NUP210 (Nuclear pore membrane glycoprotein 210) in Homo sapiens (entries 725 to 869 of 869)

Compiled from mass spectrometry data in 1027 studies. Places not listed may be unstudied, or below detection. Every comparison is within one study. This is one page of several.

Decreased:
- 24 h after BCR stimulation vs before stimulation — primary chronic lymphocytic leukemia B cells from peripheral blood of patients, cultured ex vivo — 1.6× (n=6)
- 48 h after BCR stimulation vs before stimulation — primary chronic lymphocytic leukemia B cells from peripheral blood of patients, cultured ex vivo — 1.7× (n=6)
- differentiated cells vs stem cells — differentiated epithelial cells of human colon organoids grown in vitro vs stem cells of human colon organoids grown in vitro — 2× (n=3)
- cortical organoids (IDMA medium) vs undifferentiated iPSCs — 10-week cortical organoids differentiated from human induced pluripotent stem cells vs human induced pluripotent stem cells (UCLiOO017-A-1 line) — 1.9× (n=3)
- 30 days of differentiation vs undifferentiated stem cells — human neocortex-derived neuroepithelial stem cell cultures — 1.6× (n=3)
- 60 days of differentiation vs undifferentiated stem cells — human neocortex-derived neuroepithelial stem cell cultures — 1.7× (n=3)
- 90 days of differentiation vs undifferentiated stem cells — human neocortex-derived neuroepithelial stem cell cultures — 2.4× (n=3)
- 120 days of differentiation vs undifferentiated stem cells — human neocortex-derived neuroepithelial stem cell cultures — 4.3× (n=2)
- CSC-enriched spheroids in serum-free 3D culture vs adherent parental cells in serum-containing medium — human HCT116 colorectal cancer cells — 3.6× (n=3)
- doxycycline induction of GFP-TDP-43 wild type vs uninduced — human HEK-293 cells with a doxycycline-inducible GFP-TDP-43 wild type transgene — 1.6× (n=4)
- miR-34a vs negative control siRNA — human HEK293T cells — 1.6× (n=5)
- abasic-modified miR-34a vs negative control siRNA — human HEK293T cells — 1.6× (n=5)
- HNF4A DNA-binding domain deletion vs wild type, at day 9 — hepatic progenitor cells (day 9 of differentiation) derived from human embryonic stem cells — 1.6× (n=4)
- NCGC-6782 (1 µM, 24 h) vs DMSO — human HT-1080 cells — 3.6× (n=4)
- 25 µM mitragynine (24 h) vs DMSO vehicle — human HT-29 colorectal adenocarcinoma cells — 1.9× (n=5)
- 50 µM mitragynine (24 h) vs DMSO vehicle — human HT-29 colorectal adenocarcinoma cells — 1.6× (n=5)
- day 1 vs day 0 of neuronal differentiation — H9 human embryonic stem cells differentiating into induced neurons by NGN2 induction — 1.5× (n=2)
- day 2 vs day 0 of neuronal differentiation — H9 human embryonic stem cells differentiating into induced neurons by NGN2 induction — 1.4× (n=2)
- day 4 vs day 0 of neuronal differentiation — H9 human embryonic stem cells differentiating into induced neurons by NGN2 induction — 1.6× (n=2)
- day 6 vs day 0 of neuronal differentiation — H9 human embryonic stem cells differentiating into induced neurons by NGN2 induction — 1.6× (n=2); this study has 3 more such comparisons
- 9 days of differentiation vs undifferentiated iPSCs — human iPSC-derived NGN2-induced glial-free excitatory neurons (igNeurons) differentiated from iPSCs — 1.7× (n=3)
- day 40 neurons vs undifferentiated iPSCs — human iPSC-derived NGN2-induced glial-free excitatory neurons (igNeurons) differentiated from iPSCs — 2.5× (n=3)
- iPSC-derived endothelial cells (day 21) vs undifferentiated iPSCs — human iPSC-derived endothelial cells vs human induced pluripotent stem cells — 32× (n=3)
- passage 0 vs day 17 of differentiation — human induced pluripotent stem cells differentiated into keratinocytes in culture — 4.8× (n=5)
- IFNγ plus LPS (48 h) vs untreated — macrophages differentiated from human induced pluripotent stem cells — 1.5× (n=3)
- day 10 of neuronal differentiation vs undifferentiated iPSCs — human KOLF2.1J iPSCs differentiated into neurons in culture — 1.9× (n=5)
- day 14 of neuronal differentiation vs undifferentiated iPSCs — human KOLF2.1J iPSCs differentiated into neurons in culture — 1.7× (n=5)
- day 28 of neuronal differentiation vs undifferentiated iPSCs — human KOLF2.1J iPSCs differentiated into neurons in culture — 1.8× (n=5)
- day 1 vs day 0 of doxycycline-induced NGN3 differentiation — human NGN3-inducible iPSC-derived neurons (NGN3m line) differentiated in culture — 2.4× (n=3)
- day 3 vs day 0 of doxycycline-induced NGN3 differentiation — human NGN3-inducible iPSC-derived neurons (NGN3m line) differentiated in culture — 3.9× (n=3)
- day 5 vs day 0 of doxycycline-induced NGN3 differentiation — human NGN3-inducible iPSC-derived neurons (NGN3m line) differentiated in culture — 3.8× (n=3)
- basal-out suspension culture vs Matrigel culture, both in differentiation medium for 6 days — human jejunal enteroids derived from adult stem cells — 3.9× (n=4)
- apical-out suspension culture vs Matrigel culture, both in differentiation medium for 6 days — human jejunal enteroids derived from adult stem cells — 3× (n=4)
- RNF19B activation vs non-targeting control, both after CTL019 CAR-T cells — human JeKo-1 mantle cell lymphoma cells with CRISPR activation — 1.6× (n=3)
- erdafitinib-resistant vs parental — human JMSU1 bladder cancer cells — 1.5× (n=3)
- chronic BRAF-inhibitor resistant vs parental, both DMSO-treated — human K029A melanoma cells — 4.4× (n=3)
- MYLIP knockdown vs non-targeting control — lysosomes isolated by Lyso-IP from human K562 CRISPRi cells (total lysosomal extract) — 1.4× (n=3)
- ATP6V1E1 knockdown vs non-targeting control — lysosomes isolated by Lyso-IP from human K562 CRISPRi cells (total lysosomal extract) — 1.3× (n=3)
- day 34 vs day 22 of differentiation — kidney organoids differentiated from human induced pluripotent stem cells — 3.6× (n=3)
- day 15 of differentiation vs day 0, wild type — human LUHMES cells differentiated towards neurons in culture — 1.5× (n=3)
- CL1-5 cell line vs CL1-0 cell line — membrane proteins from human lung adenocarcinoma cell lines — 3.6× (n=3)
- transformed M1B26 cells vs MCF10A cells — FACS-sorted green-labelled human M1B26 cells (transformed MCF10A derivative) vs FACS-sorted red-labelled human MCF10A breast epithelial cells — 2.1× (n=5)
- M1 macrophages vs monocytes — monocyte-derived myeloid cells from healthy human blood donors vs monocytes from healthy human blood donors — 2.3× (n=3)
- M2 macrophages vs monocytes — monocyte-derived myeloid cells from healthy human blood donors vs monocytes from healthy human blood donors — 1.9× (n=3)
- TGF-β1 (10 days) vs untreated — human MCF10A cells — 1.7× (n=2)
- PLXNB2 siRNA knockdown vs control siRNA, both as clusters — human MDA-MB-231 breast cancer cells — 1.5× (n=3)
- M2c (M-CSF, then IL-10) vs M1 (GM-CSF, then LPS and IFN-γ) — primary human monocyte-derived macrophages differentiated in vitro from blood CD14+ monocytes — 2.3× (n=4)
- PRLX-93936 (500 nM, 6 h) vs DMSO — human PANC-1 pancreatic cancer cells — 1.6× (n=2)
- day 59 duct-like organoids vs day 13 pancreatic progenitors — pancreatic cells differentiated in vitro from human embryonic stem cell line HUES8 — 1.7× (n=3)
- vemurafenib-resistant vs vemurafenib-sensitive parental cells — human RKO colon carcinoma cells — 1.7× (n=7)
- 500 nM decitabine vs untreated — human SKOV3-IP1 ovarian cancer cells — 1.5× (n=3)
- 32 °C vs 37 °C in non-silencing control cells — human U-2 OS osteosarcoma cells — 1.9× (n=4)
- 32 °C vs 37 °C in CPSF6 knockdown cells — human U-2 OS osteosarcoma cells — 1.7× (n=4)
- etoposide-resistant WERI-ETOR vs parental WERI-RB1 — human WERI-RB1 retinoblastoma cells — 1.7× (n=5)

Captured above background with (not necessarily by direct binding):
- FLAG-SPSB1 pull-down vs empty vector pull-down — anti-FLAG pull-downs from human 293FT cells — quantified only in SPSB1 bait (n=4)
- HA-ATL3 pull-down vs HA tag alone, mock-infected — anti-HA pull-downs from human A549 cells constitutively expressing HA-tagged proteins — 3.5× (n=4)
- HA-calnexin pull-down vs HA tag alone, mock-infected — anti-HA pull-downs from human A549 cells constitutively expressing HA-tagged proteins — 3300× (n=4)
- HA-SARS-CoV-2 NSP6 pull-down vs control pull-down — anti-HA pull-downs from human A549 cells expressing HA-tagged viral proteins — 3.8× (n=4)
- calnexin-HA pull-down vs untagged-cell pull-down, mock-infected — anti-HA pull-downs of ER-enriched post-mitochondrial fractions from human A549 cells — 7.6× (n=6)
- RP11-433J24.5 microprotein pull-down vs FLAG control — anti-FLAG pull-downs from human cells expressing FLAG-tagged constructs — quantified only in RP11-433J24.5 bait (n=3)
- APEX-KCNK3 pull-down vs YFP or empty-vector control — streptavidin pull-downs of biotinylated proteins from human cells expressing APEX constructs — 7.4× (n=3)
- 45S rRNA FISH+ labeling vs control — streptavidin pull-downs of biotinylated proteins from fixed human cultured cells — 19× (n=3)
- PHB2-BirA*-Flag pull-down vs BirA*-Flag alone — streptavidin pull-downs from human cultured cells expressing BirA*-Flag fusions — 3.3× (n=3)
- TXNDC15-GFP pull-down vs control IP — GFP pull-downs from human cultured epithelial cells — 19× (n=2)
- x-alk-IAA probe with UV vs DMSO vehicle — neutravidin pull-downs of clicked probe-labeled proteins from human epithelial cancer cells — quantified only in x-alk-IAA UV (n=4)
- ADAR1 p110 EAA mutant bait vs GFP control bait, no interferon — tagged-bait pull-downs from human Flp-In T-REx 293 cells — quantified only in p110 EAA untreated (n=3)
- ADAR1 p150 EAA mutant bait vs GFP control bait, no interferon — tagged-bait pull-downs from human Flp-In T-REx 293 cells — quantified only in p150 EAA untreated (n=3)
- anti-FLAG (FLAG-TCF7L1) pull-down vs IgG control — chromatin immunoprecipitates from doxycycline-induced human H9-TCF7L1 embryonic stem cells — 8.4× (n=3)
- TSR1-GFP pull-down vs untagged control — anti-GFP pull-downs from human HCT116 cells — 3.5× (n=3)
- wild-type GCase pull-down vs empty vector control — anti-FLAG pull-downs from human Flp-In T-REx HEK293 cells inducibly expressing V5-FLAG-tagged GCase or empty vector — 3.5× (n=2)
- E326K GCase pull-down vs empty vector control — anti-FLAG pull-downs from human Flp-In T-REx HEK293 cells inducibly expressing V5-FLAG-tagged GCase or empty vector — 3.7× (n=2)
- L444P GCase pull-down vs empty vector control — anti-FLAG pull-downs from human Flp-In T-REx HEK293 cells inducibly expressing V5-FLAG-tagged GCase or empty vector — 4.5× (n=2)
- SLC6A8 wild-type pull-down vs GFP alone — Strep-Tactin pull-downs from human HEK293 Jump-In cells expressing Strep-HA tagged bait — 110× (n=2)
- HA-ACKR3 pull-down vs empty plasmid mock pull-down — anti-HA pull-downs from human HEK293T cells transiently transfected with plasmid — 49× (n=3)
- BirA*-LSD1 pull-down vs BirA*-NLS — streptavidin pull-downs from human HEK293T cells transiently expressing BirA* fusion proteins — 3.4× (n=3)
- BirA*-PHF21A pull-down vs BirA*-NLS — streptavidin pull-downs from human HEK293T cells transiently expressing BirA* fusion proteins — 4.5× (n=3)
- ALFA-calnexin pull-down vs empty vector pull-down — anti-ALFA pull-downs from human HEK293T CNX knockout cells — quantified only in ALFA-CNX (n=3)
- APEX2-SEC12 vs APEX2 alone, in parental cells — human 293T cells expressing APEX2 alone or APEX2-tagged ER exit site components — quantified only in PAR SEC12 (n=4)
- APEX2-SEC13 vs APEX2 alone, in parental cells — human 293T cells expressing APEX2 alone or APEX2-tagged ER exit site components — quantified only in PAR SEC13 (n=4)
- APEX2-SEC23B vs APEX2 alone, in parental cells — human 293T cells expressing APEX2 alone or APEX2-tagged ER exit site components — quantified only in PAR SEC23B (n=4)
- ZDHHC15(Y184G) vs wild-type ZDHHC15, both labelled with 20-cPr probe — probe-labelled, click-enriched proteins from human HEK293T cells overexpressing ZDHHC15 — 17× (n=4)
- GPER1-APEX2 proximity labelling vs APEX2-NES control — streptavidin pull-downs of biotinylated proteins from human HEK293T cells transiently expressing APEX2 fusion proteins — 4× (n=3)
- GPER1-APEX2 with estradiol vs APEX2-NES control — streptavidin pull-downs of biotinylated proteins from human HEK293T cells transiently expressing APEX2 fusion proteins — 4× (n=3)
- PLD3-FLAG pull-down vs untagged PLD3 control — anti-FLAG pull-downs from human HEK293T cells co-expressing PLD3 and FICD — 14× (n=3)
- APEX2-lamin A fusion vs free APEX2 — streptavidin pull-downs of biotinylated proteins from live human HEK293T cells expressing APEX2 constructs — 3.9× (n=4)
- SunTag-lamin A vs untagged lamin A — streptavidin pull-downs from methanol-fixed human HEK293T cells expressing lamin A, labelled in trans with scFv-APEX2 — 2.3× (n=4)
- SunTag-lamin A vs untagged lamin A — streptavidin pull-downs from paraformaldehyde-fixed human HEK293T cells expressing lamin A, labelled in trans with scFv-APEX2 — 2.4× (n=3)
- MCP-MLLx3-HSF1 pull-down vs unfused MCP pull-down — anti-FLAG pull-downs from human HEK293T cells expressing dCas9 and a CXCR4-targeting gRNA — 2.2× (n=4)
- MCP-HSF1-BEL1 pull-down vs unfused MCP pull-down — anti-FLAG pull-downs from human HEK293T cells expressing dCas9 and a CXCR4-targeting gRNA — 4.7× (n=4)
- ER-tag anti-HA IP vs control-tag IP — human HEK293T cells expressing EMC3-mScarlet epitope-tag constructs — 40× (n=3)
- PRICKLE3 miniTurboID vs miniTurboID alone — streptavidin pull-downs of biotinylated proteins from human HEK293 T-REx cells expressing miniTurboID-V5 — 3.7× (n=5)
- p53 pull-down vs IgG control, in starvation medium — anti-p53 (DO1) RIME pull-downs from nuclei of human HepG2 cells — 4.7× (n=3)
- GFP-USP7 pull-down vs GFP alone — anti-GFP pull-downs from human K562 cells — quantified only in GFP-USP7 (n=3)
- ZDHHC15(Y184G) vs wild-type ZDHHC15, both labelled with 20-cPr probe — probe-labelled, click-enriched proteins from human PANC-1 cells overexpressing ZDHHC15 — quantified only in Y184G mutant (n=4)
- miniTurbo-mCherry-p62 proximity labelling vs mCherry-p62 without miniTurbo — streptavidin pull-downs of biotinylated proteins from human RPE1 cells stably expressing mCherry-p62 — 4.3× (n=4)
- NS2A BioID vs negative control — BioID proximity-labelled proteins from human T-REx HEK293 cells — 16× (n=3)
- NS2B BioID vs negative control — BioID proximity-labelled proteins from human T-REx HEK293 cells — 12× (n=4)
- NS4A BioID vs negative control — BioID proximity-labelled proteins from human T-REx HEK293 cells — 16× (n=4)
- NS4B BioID vs negative control — BioID proximity-labelled proteins from human T-REx HEK293 cells — 20× (n=4)

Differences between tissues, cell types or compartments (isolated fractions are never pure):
- embryonal carcinoma cells vs foreskin fibroblasts — Homo sapiens — quantified only in EC cells (n=3)
- nucleus vs cytosol, resting cells — Homo sapiens CD4+ T cells — 5.3× higher (n=3)
- isolated cerebral vessels vs bulk cortical tissue — cortical brain tissue of healthy adult humans — 7.9× higher (n=4)
- nucleus vs cytoplasm in mock-infected cells — Homo sapiens cultured cells — 9.2× higher (n=4)
- embryonic stem cells vs foreskin fibroblasts — Homo sapiens — quantified only in hESCs (n=3)
- epithelium overlying fibroblastic foci vs IPF alveoli — laser-capture microdissected formalin-fixed lung tissue from humans — 5.3× higher (n=11)
- FOXJ1-positive vs FOXJ1-negative epithelium — laser-microdissected epithelial cells from human fallopian tube lesions and high-grade serous carcinoma — 1.5× lower (n=25)
- fibroblasts vs embryonic stem cells — Homo sapiens — 9.4× lower (n=3)
- fibroblasts vs iPSCs — Homo sapiens — 7× lower (n=3)
- foreskin fibroblasts vs H9 embryonic stem cells — Homo sapiens — 2× lower (n=3)
- foreskin fibroblasts vs HS980 embryonic stem cells — Homo sapiens — 2.5× lower (n=3)
- nuclear fraction vs cytoplasmic fraction — Homo sapiens HEK293F cells — 19× higher (n=4)
- microsomes vs cell lysate — human HEK293T cells expressing cleavable epitope-tagged REEP5 — 1.8× higher (n=3)
- HepG2 cells vs PH5CH hepatocytes — Homo sapiens — 1.9× higher (n=3)
- HLE cells vs PH5CH hepatocytes — Homo sapiens — 4× lower (n=3)
- neurites vs somata, wild-type ZNF804A — Homo sapiens iPSC-derived cortical neurons — 5.1× lower (n=5)
- 100,000 g pellet vs 10,000 g pellet — extracellular vesicles from conditioned medium of human Jurkat cells — 5.8× lower (n=3)
- KURAMOCHI vs CAOV3 cells — Homo sapiens — 2.2× lower (n=6)
- MCF-7 vs HEK293 cells — Homo sapiens — 1.5× lower (n=3)
- MoVes vs small EVs — extracellular vesicles from human MDA-MB-231 breast cancer cells — 16× higher (n=3)
- nucleus vs whole cell input — human neural stem cells — 2.3× higher (n=4)
- nucleus vs cytosol — human neural stem cells — 11× higher (n=4)
- hSYN1::dTomato+ neurons vs SOX2::EGFP+ progenitors at day 40 — Homo sapiens — 1.5× lower (n=3)
- hSYN1::dTomato+ neurons vs SOX2::EGFP+ progenitors at day 60 — Homo sapiens — 1.5× lower (n=3)
- hSYN1::dTomato+ neurons vs SOX2::EGFP+ progenitors at day 90 — Homo sapiens — 1.4× lower (n=3)
- RKO cells vs iPSCs — Homo sapiens — 1.4× higher (n=3)
- small extracellular vesicles vs cell lysate — human SW480 colorectal cancer cells — quantified only in SW480 lysate (n=3)
- small membrane-bound remnants vs cell lysate — human SW480 colorectal cancer cells — quantified only in SW480 lysate (n=3)
- small membrane-bound remnants vs cell lysate — human SW620 colorectal cancer cells — quantified only in SW620 lysate (n=3)

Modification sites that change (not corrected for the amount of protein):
- K1020 acetylation (Q8TEM1): HDAC3 knockout with catalytically inactive HDAC3 vs wild type — human HAP1 cells — 1.4× higher (n=3)
- K79 acetylation (Q8TEM1): HDAC3 knockout with catalytically inactive HDAC3 vs wild type — human HAP1 cells — 1.5× higher (n=3)
- S1848 phosphorylation (Q8TEM1): 10% serum (10 min) vs untreated — human HepG2 cells — 53× lower (n=4)
- S1848 phosphorylation (Q8TEM1): 10% serum (10 min) vs untreated — human ML-1 cells — 15× lower (n=4)
- S1852 phosphorylation (Q8TEM1): 10% serum (10 min) vs untreated — human HepG2 cells — 2.3× higher (n=4)
- S1874 phosphorylation (Q8TEM1): LB-100 (4 µM, 12 h) vs untreated — human SW-480 colorectal adenocarcinoma cells — 1.7× lower (n=4)
- S1877 phosphorylation (Q8TEM1): cisplatin for 24 h vs untreated, V5-CT45 cells — human OVCAR5 ovarian cancer cells — quantified only in CT45 untreated (n=4)
- T1844 phosphorylation (Q8TEM1): 10% serum (10 min) vs untreated — human cardiac myocytes (HCM) in culture — 9.1× lower (n=4)
- T1844 phosphorylation (Q8TEM1): activation for 15 min vs unstimulated — human Jurkat T cells — 2× higher (n=3)
- T1844 phosphorylation (Q8TEM1): activation for 6 h vs unstimulated — human Jurkat T cells — 1.9× higher (n=3)
- T1844 phosphorylation (Q8TEM1): activation for 18 h vs unstimulated — human Jurkat T cells — 1.9× higher (n=3)
- T1844 phosphorylation (Q8TEM1): DYRK1B-SFB overexpression (doxycycline, 36 h) vs DYRK1B control line — human RPE1 epithelial cells — 1.6× lower (n=2)
- T1844 phosphorylation (Q8TEM1): DYRK1A(WT)-SFB overexpression vs parental — human RPE-1 retinal pigment epithelial cells — 1.8× lower (n=4)
- T1844 phosphorylation (Q8TEM1): kinase-dead DYRK1A(K188R)-SFB vs wild-type DYRK1A-SFB overexpression — human RPE-1 retinal pigment epithelial cells — 2.1× higher (n=4)
- T1844 phosphorylation (Q8TEM1): SCF (30 min) vs untreated — human skin-derived mast cells cultured from skin — 2.6× higher (n=3)
- T1844 phosphorylation (Q8TEM1): SCF (30 min) vs untreated — human skin-derived mast cells cultured from foreskin tissue — 2.6× higher (n=3)
- Y1855 phosphorylation (Q8TEM1): additional 10% serum (10 min) vs untreated — human SU-DHL-4 cells — 41× lower (n=4)